PTH1 Peptidyl-tRNA hydrolase in Saccharomyces cerevisiae

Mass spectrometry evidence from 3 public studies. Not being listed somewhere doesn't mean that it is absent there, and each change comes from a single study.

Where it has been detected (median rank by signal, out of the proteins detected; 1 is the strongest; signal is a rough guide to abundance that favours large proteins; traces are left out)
  cultured cells — no. 2500 of 4200 (1 study)

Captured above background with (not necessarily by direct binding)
  FLAG-tagged Jlp2 pull-down vs HA-tagged Jlp2 control — anti-FLAG pull-downs from Saccharomyces cerevisiae cells — quantified only in Jlp2-FLAG (n=4)
  TurboID-V5-Rts3 vs TurboID-V5-Envy — streptavidin pull-downs from biotin-labelled Saccharomyces cerevisiae cells treated with rapamycin (200 ng/ml, 30 min) — 2x (n=3)